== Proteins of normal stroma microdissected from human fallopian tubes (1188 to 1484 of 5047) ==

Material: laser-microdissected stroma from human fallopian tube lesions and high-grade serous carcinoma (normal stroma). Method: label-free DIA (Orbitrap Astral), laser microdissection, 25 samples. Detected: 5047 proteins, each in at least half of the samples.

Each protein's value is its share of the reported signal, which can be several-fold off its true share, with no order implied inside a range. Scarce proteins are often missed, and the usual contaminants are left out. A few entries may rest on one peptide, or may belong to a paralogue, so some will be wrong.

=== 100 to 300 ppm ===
- ABI3BP, Target of Nesh-SH3 [Q7Z7G0]
- AFG3L2, Mitochondrial inner membrane m-AAA protease component AFG3L2 [Q9Y4W6]
- ARPIN, Arpin [Q7Z6K5]
- ASPH, Aspartyl/asparaginyl beta-hydroxylase [Q12797]
- ATP5PD, ATP synthase peripheral stalk subunit d, mitochondrial [O75947]
- ATP6V0A1, V-type proton ATPase 116 kDa subunit a 1 [Q93050]
- ATP6V1B2, V-type proton ATPase subunit B, brain isoform [P21281]
- BAG6, Large proline-rich protein BAG6 [P46379]
- BDH2, Dehydrogenase/reductase SDR family member 6 [Q9BUT1]
- C1S, Complement C1s subcomponent [P09871]
- CAD, Multifunctional protein CAD [P27708]
- CCAR2, Cell cycle and apoptosis regulator protein 2 [Q8N163]
- CHP1, Calcineurin B homologous protein 1 [Q99653]
- CILP, Cartilage intermediate layer protein 1 [O75339]
- CLEC3B, Tetranectin [P05452]
- CMBL, Carboxymethylenebutenolidase homolog [Q96DG6]
- CTBP1, C-terminal-binding protein 1 [Q13363]
- CTBP2, C-terminal-binding protein 2 [P56545]
- ECHDC1, Ethylmalonyl-CoA decarboxylase [Q9NTX5]
- EFEMP2, EGF-containing fibulin-like extracellular matrix protein 2 [O95967]
- EFHD2, EF-hand domain-containing protein D2 [Q96C19]
- EIF3D, Eukaryotic translation initiation factor 3 subunit D [O15371]
- FGF2, Fibroblast growth factor 2 [P09038]
- GAA, Lysosomal alpha-glucosidase [P10253]
- GET4, Golgi to ER traffic protein 4 homolog [Q7L5D6]
- HNRNPLL, Heterogeneous nuclear ribonucleoprotein L-like [Q8WVV9]
- HSPA2, Heat shock-related 70 kDa protein 2 [P54652]
- IARS2, Isoleucine--tRNA ligase, mitochondrial [Q9NSE4]
- IGFALS, Insulin-like growth factor-binding protein complex acid labile subunit [P35858]
- IGLV8-61, Immunoglobulin lambda variable 8-61 [A0A075B6I0]
- ITGA1, Integrin alpha-1 [P56199]
- KBTBD11, Kelch repeat and BTB domain-containing protein 11 [O94819]
- LAMP1, Lysosome-associated membrane glycoprotein 1 [P11279]
- LGALS7, Galectin-7 [P47929]
- LRBA, Lipopolysaccharide-responsive and beige-like anchor protein [P50851]
- ME1, NADP-dependent malic enzyme [P48163]
- NAT10, RNA cytidine acetyltransferase [Q9H0A0]
- NHERF1, Na(+)/H(+) exchange regulatory cofactor NHE-RF1 [O14745]
- OSTF1, Osteoclast-stimulating factor 1 [Q92882]
- PPA2, Inorganic pyrophosphatase 2, mitochondrial [Q9H2U2]
- PPFIBP1, Liprin-beta-1 [Q86W92]
- PPP2R5D, Serine/threonine-protein phosphatase 2A 56 kDa regulatory subunit delta isoform [Q14738]
- PRMT1, Protein arginine N-methyltransferase 1 [Q99873]
- PSMD1, 26S proteasome non-ATPase regulatory subunit 1 [Q99460]
- PSMD2, 26S proteasome non-ATPase regulatory subunit 2 [Q13200]
- RAB18, Ras-related protein Rab-18 [Q9NP72]
- RALA, Ras-related protein Ral-A [P11233]
- RBM4, RNA-binding protein 4 [Q9BWF3]
- RPL36, Large ribosomal subunit protein eL36 [Q9Y3U8]
- SAE1, SUMO-activating enzyme subunit 1 [Q9UBE0]
- SCRN1, Secernin-1 [Q12765]
- SF3B1, Splicing factor 3B subunit 1 [O75533]
- SLC44A2, Choline transporter-like protein 2 [Q8IWA5]
- SLC4A1, Band 3 anion transport protein [P02730]
- SLIRP, SRA stem-loop-interacting RNA-binding protein, mitochondrial [Q9GZT3]
- SMC3, Structural maintenance of chromosomes protein 3 [Q9UQE7]
- SNX9, Sorting nexin-9 [Q9Y5X1]
- SUCLA2, Succinate--CoA ligase [ADP-forming] subunit beta, mitochondrial [Q9P2R7]
- SYNGR1, Synaptogyrin-1 [O43759]
- TINAGL1, Tubulointerstitial nephritis antigen-like [Q9GZM7]
- TMED5, Transmembrane emp24 domain-containing protein 5 [Q9Y3A6]
- TSSK6, Testis-specific serine/threonine-protein kinase 6 [Q9BXA6]
- TXNDC17, Thioredoxin domain-containing protein 17 [Q9BRA2]
- UBA2, SUMO-activating enzyme subunit 2 [Q9UBT2]
- VAPA, Vesicle-associated membrane protein-associated protein A [Q9P0L0]
- VPS29, Vacuolar protein sorting-associated protein 29 [Q9UBQ0]
- WARS1, Tryptophan--tRNA ligase, cytoplasmic [P23381]

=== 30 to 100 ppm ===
- ABHD11, sn-1-specific diacylglycerol lipase ABHD11 [Q8NFV4]
- ABI1, Abl interactor 1 [Q8IZP0]
- ACAD9, Complex I assembly factor ACAD9, mitochondrial [Q9H845]
- ADAMTSL5, ADAMTS-like protein 5 [Q6ZMM2]
- ADIPOQ, Adiponectin [Q15848]
- ADIRF, Adipogenesis regulatory factor [Q15847]
- AGO2, Protein argonaute-2 [Q9UKV8]
- AGR3, Anterior gradient protein 3 [Q8TD06]
- AIMP1, Aminoacyl tRNA synthase complex-interacting multifunctional protein 1 [Q12904]
- ALAD, Delta-aminolevulinic acid dehydratase [P13716]
- ALDH4A1, Delta-1-pyrroline-5-carboxylate dehydrogenase, mitochondrial [P30038]
- ALG2, Alpha-1,3/1,6-mannosyltransferase ALG2 [Q9H553]
- AMPD2, AMP deaminase 2 [Q01433]
- ANXA3, Annexin A3 [P12429]
- AP3B1, AP-3 complex subunit beta-1 [O00203]
- APOC1, Apolipoprotein C-I [P02654]
- APOM, Apolipoprotein M [O95445]
- APPL1, DCC-interacting protein 13-alpha [Q9UKG1]
- ARHGAP17, Rho GTPase-activating protein 17 [Q68EM7]
- ARPC1B, Actin-related protein 2/3 complex subunit 1B [O15143]
- ATAD3A, ATPase family AAA domain-containing protein 3A [Q9NVI7]
- ATL3, Atlastin-3 [Q6DD88]
- ATP6V1A, V-type proton ATPase catalytic subunit A [P38606]
- BSG, Basigin [P35613]
- C1QC, Complement C1q subcomponent subunit C [P02747]
- C1R, Complement C1r subcomponent [P00736]
- C7, Complement component C7 [P10643]
- C8B, Complement component C8 beta chain [P07358]
- CAP2, Adenylyl cyclase-associated protein 2 [P40123]
- CBR3, Carbonyl reductase [NADPH] 3 [O75828]
- CD34, Hematopoietic progenitor cell antigen CD34 [P28906]
- CD63, CD63 antigen [P08962]
- CDC42, Cell division control protein 42 homolog [P60953]
- CFI, Complement factor I [P05156]
- CHID1, Chitinase domain-containing protein 1 [Q9BWS9]
- CLEC11A, C-type lectin domain family 11 member A [Q9Y240]
- CMAS, N-acylneuraminate cytidylyltransferase [Q8NFW8]
- CNN2, Calponin-2 [Q99439]
- COASY, Bifunctional coenzyme A synthase [Q13057]
- COL6A6, Collagen alpha-6(VI) chain [A6NMZ7]
- COPG1, Coatomer subunit gamma-1 [Q9Y678]
- CPQ, Carboxypeptidase Q [Q9Y646]
- CRKL, Crk-like protein [P46109]
- CSNK2A1, Casein kinase II subunit alpha [P68400]
- CTSZ, Cathepsin Z [Q9UBR2]
- CYB5R1, NADH-cytochrome b5 reductase 1 [Q9UHQ9]
- DCDC1, Doublecortin domain-containing protein 1 [M0R2J8]
- DKC1, H/ACA ribonucleoprotein complex subunit DKC1 [O60832]
- DMD, Dystrophin [P11532]
- DNAJC8, DnaJ homolog subfamily C member 8 [O75937]
- DTNB, Dystrobrevin beta [O60941]
- DUSP3, Dual specificity protein phosphatase 3 [P51452]
- EGFR, Epidermal growth factor receptor [P00533]
- EHD3, EH domain-containing protein 3 [Q9NZN3]
- EIF2S2, Eukaryotic translation initiation factor 2 subunit 2 [P20042]
- EML3, Echinoderm microtubule-associated protein-like 3 [Q32P44]
- EML4, Echinoderm microtubule-associated protein-like 4 [Q9HC35]
- ENOPH1, Enolase-phosphatase E1 [Q9UHY7]
- EPRS1, Bifunctional glutamate/proline--tRNA ligase [P07814]
- ERC1, ELKS/Rab6-interacting/CAST family member 1 [Q8IUD2]
- ESYT1, Extended synaptotagmin-1 [Q9BSJ8]
- EWSR1, RNA-binding protein EWS [Q01844]
- EXOC4, Exocyst complex component 4 [Q96A65]
- F13A1, Coagulation factor XIII A chain [P00488]
- FAM162A, Protein FAM162A [Q96A26]
- FARP1, FERM, ARHGEF and pleckstrin domain-containing protein 1 [Q9Y4F1]
- FARSA, Phenylalanine--tRNA ligase alpha subunit [Q9Y285]
- FDPS, Farnesyl pyrophosphate synthase [P14324]
- FDXR, NADPH:adrenodoxin oxidoreductase, mitochondrial [P22570]
- FKBP4, Peptidyl-prolyl cis-trans isomerase FKBP4 [Q02790]
- FXR1, RNA-binding protein FXR1 [P51114]
- G3BP1, Ras GTPase-activating protein-binding protein 1 [Q13283]
- GCN1, Stalled ribosome sensor GCN1 [Q92616]
- GGT5, Glutathione hydrolase 5 proenzyme [P36269]
- GLG1, Golgi apparatus protein 1 [Q92896]
- GLRX, Glutaredoxin-1 [P35754]
- GMPPB, Mannose-1-phosphate guanylyltransferase catalytic subunit beta [Q9Y5P6]
- GNAQ, Guanine nucleotide-binding protein G(q) subunit alpha [P50148]
- GPX1, Glutathione peroxidase 1 [P07203]
- GSDMD, Gasdermin-D [P57764]
- GSTM5, Glutathione S-transferase Mu 5 [P46439]
- GTF2I, General transcription factor II-I [P78347]
- GUSB, Beta-glucuronidase [P08236]
- H1-1, Histone H1.1 [Q02539]
- HACD3, Very-long-chain (3R)-3-hydroxyacyl-CoA dehydratase 3 [Q9P035]
- HCFC1, Host cell factor 1 [P51610]
- HDHD2, Haloacid dehalogenase-like hydrolase domain-containing protein 2 [Q9H0R4]
- HEXA, Beta-hexosaminidase subunit alpha [P06865]
- HYI, Putative hydroxypyruvate isomerase [Q5T013]
- IFITM3, Interferon-induced transmembrane protein 3 [Q01628]
- IGKV3D-20, Immunoglobulin kappa variable 3D-20 [A0A0C4DH25]
- IMPDH2, Inosine-5'-monophosphate dehydrogenase 2 [P12268]
- ITPR1, Inositol 1,4,5-trisphosphate-gated calcium channel ITPR1 [Q14643]
- JCHAIN, Immunoglobulin J chain [P01591]
- KARS1, Lysine--tRNA ligase [Q15046]
- KIAA1210, Acrosomal protein KIAA1210 [Q9ULL0]
- LARS1, Leucine--tRNA ligase, cytoplasmic [Q9P2J5]
- LIMA1, LIM domain and actin-binding protein 1 [Q9UHB6]
- LONP1, Lon protease homolog, mitochondrial [P36776]
- LTBP4, Latent-transforming growth factor beta-binding protein 4 [Q8N2S1]
- LYPLA1, Acyl-protein thioesterase 1 [O75608]
- MAGT1, Dolichyl-diphosphooligosaccharide--protein glycosyltransferase subunit MAGT1 [Q9H0U3]
- MAPK1, Mitogen-activated protein kinase 1 [P28482]
- MAPK3, Mitogen-activated protein kinase 3 [P27361]
- MCCC2, Methylcrotonoyl-CoA carboxylase beta chain, mitochondrial [Q9HCC0]
- MCTS1, Malignant T-cell-amplified sequence 1 [Q9ULC4]
- MELTF, Melanotransferrin [P08582]
- MGST3, Glutathione S-transferase 3, mitochondrial [O14880]
- MNDA, Myeloid cell nuclear differentiation antigen [P41218]
- MOGS, Mannosyl-oligosaccharide glucosidase [Q13724]
- MPO, Myeloperoxidase [P05164]
- MRPL12, Large ribosomal subunit protein bL12m [P52815]
- MT-CYB, Cytochrome b [P00156]
- MTDH, Protein LYRIC [Q86UE4]
- MYO1B, Unconventional myosin-Ib [O43795]
- NAMPT, Nicotinamide phosphoribosyltransferase [P43490]
- NAP1L1, Nucleosome assembly protein 1-like 1 [P55209]
- NDUFA9, NADH dehydrogenase [ubiquinone] 1 alpha subcomplex subunit 9, mitochondrial [Q16795]
- NDUFB10, NADH dehydrogenase [ubiquinone] 1 beta subcomplex subunit 10 [O96000]
- NDUFS7, NADH dehydrogenase [ubiquinone] iron-sulfur protein 7, mitochondrial [O75251]
- NDUFS8, NADH dehydrogenase [ubiquinone] iron-sulfur protein 8, mitochondrial [O00217]
- NECAP2, Adaptin ear-binding coat-associated protein 2 [Q9NVZ3]
- NEK9, Serine/threonine-protein kinase Nek9 [Q8TD19]
- NNT, NAD(P) transhydrogenase, mitochondrial [Q13423]
- NUCB1, Nucleobindin-1 [Q02818]
- NUDC, Nuclear migration protein nudC [Q9Y266]
- NUDT5, ADP-sugar pyrophosphatase [Q9UKK9]
- NUP205, Nuclear pore complex protein Nup205 [Q92621]
- PACSIN3, Protein kinase C and casein kinase substrate in neurons protein 3 [Q9UKS6]
- PARVB, Beta-parvin [Q9HBI1]
- PCCA, Propionyl-CoA carboxylase alpha chain, mitochondrial [P05165]
- PCNP, PEST proteolytic signal-containing nuclear protein [Q8WW12]
- PFDN6, Prefoldin subunit 6 [O15212]
- PFKP, ATP-dependent 6-phosphofructokinase, platelet type [Q01813]
- PLD3, 5'-3' exonuclease PLD3 [Q8IV08]
- PLEKHO2, Pleckstrin homology domain-containing family O member 2 [Q8TD55]
- PLXNB2, Plexin-B2 [O15031]
- PML, Protein PML [P29590]
- PNP, Purine nucleoside phosphorylase [P00491]
- PON1, Serum paraoxonase/arylesterase 1 [P27169]
- PPM1G, Protein phosphatase 1G [O15355]
- PPP1CA, Serine/threonine-protein phosphatase PP1-alpha catalytic subunit [P62136]
- PPP1CC, Serine/threonine-protein phosphatase PP1-gamma catalytic subunit [P36873]
- PPP1R7, Protein phosphatase 1 regulatory subunit 7 [Q15435]
- PRDX4, Peroxiredoxin-4 [Q13162]
- PREB, Guanine nucleotide-exchange factor SEC12 [Q9HCU5]
- PREP, Prolyl endopeptidase [P48147]
- PRKACB, cAMP-dependent protein kinase catalytic subunit beta [P22694]
- PSMD4, 26S proteasome non-ATPase regulatory subunit 4 [P55036]
- PSMD9, 26S proteasome non-ATPase regulatory subunit 9 [O00233]
- PSME2, Proteasome activator complex subunit 2 [Q9UL46]
- PTGES3, Prostaglandin E synthase 3 [Q15185]
- PTPA, Serine/threonine-protein phosphatase 2A activator [Q15257]
- PTPN11, Tyrosine-protein phosphatase non-receptor type 11 [Q06124]
- PTPN23, Tyrosine-protein phosphatase non-receptor type 23 [Q9H3S7]
- PTPRA, Receptor-type tyrosine-protein phosphatase alpha [P18433]
- PTPRC, Receptor-type tyrosine-protein phosphatase C [P08575]
- PYGL, Glycogen phosphorylase, liver form [P06737]
- PYGM, Glycogen phosphorylase, muscle form [P11217]
- QARS1, Glutamine--tRNA ligase [P47897]
- QPRT, Nicotinate-nucleotide pyrophosphorylase [carboxylating] [Q15274]
- RAB31, Ras-related protein Rab-31 [Q13636]
- RAB5A, Ras-related protein Rab-5A [P20339]
- RAB8B, Ras-related protein Rab-8B [Q92930]
- RABL3, Rab-like protein 3 [Q5HYI8]
- RAD21, Double-strand-break repair protein rad21 homolog [O60216]
- RBM39, RNA-binding protein 39 [Q14498]
- RBM8A, RNA-binding protein 8A [Q9Y5S9]
- ROCK1, Rho-associated protein kinase 1 [Q13464]
- RPA1, Replication protein A 70 kDa DNA-binding subunit [P27694]
- RPL30, Large ribosomal subunit protein eL30 [P62888]
- RPL8, Large ribosomal subunit protein uL2 [P62917]
- RRAGA, Ras-related GTP-binding protein A [Q7L523]
- RRS1, Ribosome biogenesis regulatory protein homolog [Q15050]
- S100A6, Protein S100-A6 [P06703]
- SACM1L, Phosphatidylinositol-3-phosphatase SAC1 [Q9NTJ5]
- SAFB2, Scaffold attachment factor B2 [Q14151]
- SAMM50, Sorting and assembly machinery component 50 homolog [Q9Y512]
- SARS1, Serine--tRNA ligase, cytoplasmic [P49591]
- SCCPDH, Saccharopine dehydrogenase-like oxidoreductase [Q8NBX0]
- SDHA, Succinate dehydrogenase [ubiquinone] flavoprotein subunit, mitochondrial [P31040]
- SDR39U1, Epimerase family protein SDR39U1 [Q9NRG7]
- SERPINA5, Plasma serine protease inhibitor [P05154]
- SFXN1, Sideroflexin-1 [Q9H9B4]
- SGSH, N-sulphoglucosamine sulphohydrolase [P51688]
- SH3GLB2, Endophilin-B2 [Q9NR46]
- SHMT2, Serine hydroxymethyltransferase, mitochondrial [P34897]
- SLC25A11, Mitochondrial 2-oxoglutarate/malate carrier protein [Q02978]
- SLC25A6, ADP/ATP translocase 3 [P12236]
- SLC27A1, Long-chain fatty acid transport protein 1 [Q6PCB7]
- SLK, STE20-like serine/threonine-protein kinase [Q9H2G2]
- SMARCB1, SWI/SNF-related matrix-associated actin-dependent regulator of chromatin subfamily B member 1 [Q12824]
- SNAP23, Synaptosomal-associated protein 23 [O00161]
- SPCS1, Signal peptidase complex subunit 1 [Q9Y6A9]
- SRPX, Sushi repeat-containing protein SRPX [P78539]
- STAT3, Signal transducer and activator of transcription 3 [P40763]
- STOML2, Stomatin-like protein 2, mitochondrial [Q9UJZ1]
- SUMO1, Small ubiquitin-related modifier 1 [P63165]
- SURF4, Surfeit locus protein 4 [O15260]
- SYNE1, Nesprin-1 [Q8NF91]
- SYNGR2, Synaptogyrin-2 [O43760]
- TARDBP, TAR DNA-binding protein 43 [Q13148]
- TARS1, Threonine--tRNA ligase 1, cytoplasmic [P26639]
- TCEAL4, Transcription elongation factor A protein-like 4 [Q96EI5]
- TFAM, Transcription factor A, mitochondrial [Q00059]
- TGFB1I1, Transforming growth factor beta-1-induced transcript 1 protein [O43294]
- THRAP3, Thyroid hormone receptor-associated protein 3 [Q9Y2W1]
- TMEM33, Transmembrane protein 33 [P57088]
- TMX3, Protein disulfide-isomerase TMX3 [Q96JJ7]
- TMX4, Thioredoxin-related transmembrane protein 4 [Q9H1E5]
- TNKS1BP1, 182 kDa tankyrase-1-binding protein [Q9C0C2]
- TNPO1, Transportin-1 [Q92973]
- TNS2, Tensin-2 [Q63HR2]
- TOP2B, DNA topoisomerase 2-beta [Q02880]
- TPR, Nucleoprotein TPR [P12270]
- TRIM25, E3 ubiquitin/ISG15 ligase TRIM25 [Q14258]
- UBE3A, Ubiquitin-protein ligase E3A [Q05086]
- UFD1, Ubiquitin recognition factor in ER-associated degradation protein 1 [Q92890]
- UFL1, E3 UFM1-protein ligase 1 [O94874]
- UPF2, Regulator of nonsense transcripts 2 [Q9HAU5]
- UQCRQ, Cytochrome b-c1 complex subunit 8 [O14949]
- USP7, Ubiquitin carboxyl-terminal hydrolase 7 [Q93009]
- VCAN, Versican core protein [P13611]
- VMA21, Vacuolar ATPase assembly integral membrane protein VMA21 [Q3ZAQ7]
- VWA1, von Willebrand factor A domain-containing protein 1 [Q6PCB0]
- VWA5A, von Willebrand factor A domain-containing protein 5A [O00534]
- VWA8, von Willebrand factor A domain-containing protein 8 [A3KMH1]
- YWHAH, 14-3-3 protein eta [Q04917]
- ZG16B, Pancreatic adenocarcinoma up-regulated factor [Q96DA0]
- ZNF207, BUB3-interacting and GLEBS motif-containing protein ZNF207 [O43670]